## ZEAMMB73_Zm00001d019926 (Enoyl-[acyl-carrier-protein] reductase) in Zea mays

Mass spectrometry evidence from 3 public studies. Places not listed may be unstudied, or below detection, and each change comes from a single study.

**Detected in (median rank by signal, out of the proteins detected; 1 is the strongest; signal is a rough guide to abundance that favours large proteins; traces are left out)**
• embryo; #530 of 1700 (1 study)
• leaf; #540 of 1700 (1 study)
• root (Zea mays with Herbaspirillum seropedicae); #610 of 1000 (1 study)

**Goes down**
• callus induced in culture from immature zygotic embryos of maize Tuxpeño VS-535 vs immature zygotic embryos of maize Tuxpeño VS-535; callus induced from immature embryo (one month) vs immature embryo: 4.9-fold (n=3)